## fumC (Fumarate hydratase class II) in Escherichia coli

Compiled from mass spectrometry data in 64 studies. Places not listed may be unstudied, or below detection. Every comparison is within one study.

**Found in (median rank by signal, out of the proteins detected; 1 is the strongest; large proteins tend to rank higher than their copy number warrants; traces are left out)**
• bdelloplasts (Escherichia coli with Bdellovibrio bacteriovorus) | rank 220 of 670 (1 study)
• cultured cells (Escherichia coli with Piromyces finnis) | rank 370 of 1600 (1 study)
• biofilm | rank 460 of 2100 (2 studies, 260 to 660)
• cultured cells (Escherichia coli with Escherichia virus T7) | rank 730 of 2700 (1 study)
• cultured cells | rank 610 of 1900 (55 studies, middle half 420 to 820)
• cultured cells (Escherichia coli with Escherichia phage hildybeyeler) | rank 930 of 2400 (1 study)
• biofilm (Proteus mirabilis with Escherichia coli) | rank 1800 of 5300 (1 study)
• biofilm (Proteus mirabilis with Escherichia coli with Enterococcus faecalis) | rank 2000 of 5700 (1 study)

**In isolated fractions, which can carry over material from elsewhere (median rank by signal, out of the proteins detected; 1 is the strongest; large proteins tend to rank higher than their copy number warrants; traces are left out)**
• cultured cells, soluble high molecular weight fraction | rank 280 of 1800 (1 study)
• cultured cells, soluble fraction | rank 530 of 2100 (1 study)

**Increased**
• CP4-57 prophage deletion vs wild type, mid-log in LB, in Escherichia coli BW25113 cultures: 1.8× (n=3)
• ssrA deletion vs wild type, mid-log in LB, in Escherichia coli BW25113 cultures: 2× (n=3)
• CP4-57 prophage deletion vs wild type, both with pMW118 vector, in Escherichia coli BW25113 cultures carrying the pMW118 vector: 1.9× (n=3)
• ssrA deletion vs wild type, both with pMW118 vector, in Escherichia coli BW25113 cultures carrying the pMW118 vector: 3.2× (n=3); this study has 2 more such comparisons
• fur ryhB double deletion vs wild type, aerobic growth, in uropathogenic Escherichia coli CFT073 cells grown in MOPS glucose minimal medium: 2.6× (n=3)
• aerobic vs anaerobic growth, wild type, in uropathogenic Escherichia coli CFT073 cells grown in MOPS glucose minimal medium: 3.8× (n=3)
• fur ryhB double deletion vs wild type, aerobic growth, in Escherichia coli K-12 MG1655 cells grown in MOPS glucose minimal medium: 1.8× (n=3)
• aerobic vs anaerobic growth, wild type, in Escherichia coli K-12 MG1655 cells grown in MOPS glucose minimal medium: 3.2× (n=3)
• rpoB H526Y mutant vs wild type, in Escherichia coli MG1655 cultures grown to mid-log phase: 2× (n=3)
• exponential phase vs lag phase, in Escherichia coli K-12 DH5α cells grown in M9LB medium: 1.7× (n=3)
• sdsR deletion vs wild type, in Escherichia coli K-12 MG1655 cells grown in Gutnick minimal medium and nitrogen-starved for 24 h: 2.1× (n=3)
• hfq deletion vs wild type, in Escherichia coli K-12 MG1655 cells grown in Gutnick minimal medium and nitrogen-starved for 24 h: 1.5× (n=3)
• nitroxoline-resistant mutant M1 vs wild type, in Escherichia coli ATCC 25922 grown to early stationary phase in Mueller-Hinton broth: 1.8× (n=4)
• evolved K4Me1 vs K4e parental strain, during mevalonate production, in engineered formatotrophic Escherichia coli K4 strains carrying the mevalonate pathway plasmid: 1.8× (n=4)
• evolved K4Me2 vs K4e parental strain, during mevalonate production, in engineered formatotrophic Escherichia coli K4 strains carrying the mevalonate pathway plasmid: 2.5× (n=4)
• evolved K4Me1 vs K4e parental strain, in engineered formatotrophic Escherichia coli K4 strains: 2.6× (n=3)
• evolved K4Me2 vs K4e parental strain, in engineered formatotrophic Escherichia coli K4 strains: 2.2× (n=3)
• tolC ybjP double deletion vs wild type, exponential phase, in Escherichia coli BW25113 cells grown in Mueller Hinton broth, exponential phase: 2.2× (n=3)
• tolC ybjP double deletion vs wild type, stationary phase, in Escherichia coli BW25113 cells grown in Mueller Hinton broth, stationary phase: 1.6× (n=3)

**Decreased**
• periplasmic hGH production (DsbA signal peptide) vs empty vector, in Escherichia coli W3110 Δrha cells carrying a rhamnose-inducible expression vector, grown in LB: 1.7× (n=3)
• periplasmic hGH production (Hbp signal peptide) vs empty vector, in Escherichia coli W3110 Δrha cells carrying a rhamnose-inducible expression vector, grown in LB: 2× (n=3)
• 90 min outgrowth vs stationary phase (0 min), in Escherichia coli K-12 cells growing in LB: 2.7× (n=2)
• early stationary phase vs exponential phase, in Escherichia coli K-12 DH5α cells grown in M9LB medium: 2.2× (n=3)
• reduced CM-AMP1 (sub-lethal) vs untreated, in Escherichia coli K-12 cultures: 1.6× (n=5)
• nitroxoline-resistant mutant M7 vs wild type, in Escherichia coli ATCC 25922 grown to early stationary phase in Mueller-Hinton broth: 1.7× (n=4)
• nitroxoline-resistant mutant M10 vs wild type, in Escherichia coli ATCC 25922 grown to early stationary phase in Mueller-Hinton broth: 1.6× (n=4)
• tusA deletion vs wild type, in Escherichia coli BW25113 cells grown anaerobically in LB with nitrate: 1.6× (n=3)
• corramycin (0.125x MIC) vs DMSO, in Escherichia coli ATCC 25922 cells grown in LB to early stationary phase: 3.4× (n=4)
• glucose plus casamino acids vs glucose only, wild type, in Escherichia coli BW25113 cells grown in M9 minimal medium: 1.7× (n=3)